**Dmel\CG3097 – RE43153p in Drosophila melanogaster**

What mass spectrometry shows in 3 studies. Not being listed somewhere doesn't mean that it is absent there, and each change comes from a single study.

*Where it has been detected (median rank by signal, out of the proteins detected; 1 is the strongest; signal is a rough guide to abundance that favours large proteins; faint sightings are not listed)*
  female reproductive tract [#740 of 1700 (1 study)]
  male accessory gland [#760 of 1500 (1 study)]
  prepupa [#1700 of 6900 (1 study)]

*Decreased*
  dissected guts of adult female Drosophila melanogaster | P. entomophila infection (16 h) vs uninfected | 1.7× (n=5)